# Homo sapiens RBM48 RNA-binding protein 48

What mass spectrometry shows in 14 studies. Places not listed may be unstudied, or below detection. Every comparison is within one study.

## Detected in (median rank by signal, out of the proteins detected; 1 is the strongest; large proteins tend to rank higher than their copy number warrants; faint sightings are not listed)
• NCI-H2030 cells — rank 3000 of 7900 (1 study)
• SK-MEL-147 cells — rank 3900 of 8000 (1 study)
• Jurkat cells — rank 4100 of 7500 (2 studies, 3100 to 5200)
• SW480 cells — rank 5200 of 8800 (2 studies, 4700 to 5600)
• SEM cells — rank 5200 of 8100 (1 study)
• T-ALL cells — rank 5100 of 7500 (1 study)
• Flp-In T-REx 293 cells — rank 5400 of 8300 (1 study)

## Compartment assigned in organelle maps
• nucleus — NCI-H1975 cells

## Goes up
• MG132 vs DMSO in complete medium [human HEK293T cells]: 2.4-fold (n=4)
• MLN4924 vs DMSO in complete medium [human HEK293T cells]: 2.2-fold (n=4)
• MG132 vs DMSO in cysteine-free medium [human HEK293T cells]: 1.7-fold (n=4)
• MLN4924 vs DMSO in cysteine-free medium [human HEK293T cells]: 1.6-fold (n=4)
• elesclomol with CuCl2 vs vehicle (DMSO) [human HT-1080 fibrosarcoma cells]: 1.5-fold (n=3)
• 10 µM TBBPS vs DMSO (8 days) [in vitro differentiated human SGBS adipocytes]: quantified only in TBBPS 10 µM 8d (n=4)
• temozolomide for 3 days vs untreated [human U251 glioblastoma cells under continuous temozolomide treatment]: 1.8-fold (n=5)
• temozolomide for 6 days vs untreated [human U251 glioblastoma cells under continuous temozolomide treatment]: 2.4-fold (n=5)
• temozolomide for 10 days vs untreated [human U251 glioblastoma cells under continuous temozolomide treatment]: 1.9-fold (n=5)
• temozolomide for 21 days vs untreated [human U251 glioblastoma cells under continuous temozolomide treatment]: 1.9-fold (n=5)

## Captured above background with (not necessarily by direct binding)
• N-terminal BirA-PAX3-FOXO1 proximity labelling vs BirA alone [streptavidin pull-downs of biotinylated proteins from human HEK293T cells]: quantified only in N-BirA PAX3-FOXO1 (n=4)
• C-terminal BirA-PAX3-FOXO1 proximity labelling vs BirA alone [streptavidin pull-downs of biotinylated proteins from human HEK293T cells]: quantified only in C-BirA PAX3-FOXO1 (n=4)
• C/EBPα p42-BirA vs BirA alone [neutravidin pull-downs of biotinylated proteins from human NB4 cells expressing BirA ligase]: 3.3-fold (n=8)